CYP26A1 (Cytochrome P450 26A1) in Homo sapiens

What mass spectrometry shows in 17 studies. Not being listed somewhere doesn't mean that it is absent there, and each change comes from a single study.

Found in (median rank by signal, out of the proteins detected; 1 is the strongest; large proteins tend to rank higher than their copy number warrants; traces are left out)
- CHLA-266 cells	rank 1100 of 2700 (1 study)
- iPSC-derived podocytes	rank 1400 of 3400 (1 study)
- induced pluripotent stem cells	rank 3100 of 7600 (4 studies, 1900 to 5400)
- iPSC-derived cardiomyocytes	rank 3600 of 8600 (2 studies, 1900 to 5300)
- hESC-derived organoids	rank 3400 of 7200 (1 study)

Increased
- embryoid bodies differentiated from human H9 embryonic stem cells vs human H9 embryonic stem cells | embryoid body differentiation vs undifferentiated stem cells | 1.3-fold (n=3)
- human induced pluripotent stem cells 201B7 vs human dermal fibroblasts HDF1388 in culture | iPSC 201B7 vs parental dermal fibroblasts | quantified only in iPSC (n=3)
- human Ff-I01 iPSCs differentiated into hepatocyte-like cells in 2D culture | day 4 of differentiation vs day 0 iPSCs | 21-fold (n=2)
- human Ff-I01 iPSCs differentiated into hepatocyte-like cells in 2D culture | day 7 of differentiation vs day 0 iPSCs | 18-fold (n=3)
- human Ff-I01 iPSCs differentiated into hepatocyte-like cells in 2D culture | day 9 of differentiation vs day 0 iPSCs | 3.1-fold (n=3)
- human Ff-I01 iPSCs differentiated into hepatocyte-like cells in 2D culture | day 11 of differentiation vs day 0 iPSCs | 1.7-fold (n=3)
- human Ff-I01 iPSCs differentiated into hepatocyte-like cells in 2D culture | day 17 of differentiation vs day 0 iPSCs | 2.5-fold (n=2)
- human OCI-Ly8 diffuse large B cell lymphoma cells | EZH2 inhibitor vs DMSO | 2.9-fold (n=4)
- human OCI-Ly8 diffuse large B cell lymphoma cells | DOT1L inhibitor plus EZH2 inhibitor vs DMSO | 3.1-fold (n=4)
- human SH-SY5Y neuroblastoma cells | retinoic acid (7 days) vs vehicle | quantified only in RA 7 d (n=3)
- human SH-SY5Y neuroblastoma cells | differentiated vs undifferentiated, wild type | quantified only in Diff WT (n=3)
- human SH-SY5Y neuroblastoma cells | differentiation for 10 days vs undifferentiated, wild type | quantified only in WT differentiated 10 (n=3)

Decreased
- human iPSC-derived cardiomyocytes | day 60 vs day 5 of maturation, cTnC D65A mutant | 8.3-fold (n=3)
- human iPSC-derived endothelial cells vs human induced pluripotent stem cells | iPSC-derived endothelial cells (day 21) vs undifferentiated iPSCs | quantified only in iPSC (n=3)
- human induced pluripotent stem cells differentiated into keratinocytes in culture | day 17 of differentiation vs day 0 | quantified only in Day 0 (n=5)
- human SH-SY5Y neuroblastoma cells | retinoic acid then retinoic acid plus TPA in 10% FBS for 6 days vs undifferentiated | 13-fold (n=3)
- human SH-SY5Y neuroblastoma cells | retinoic acid then retinoic acid plus TPA in 3% FBS for 6 days vs undifferentiated | 6.4-fold (n=3)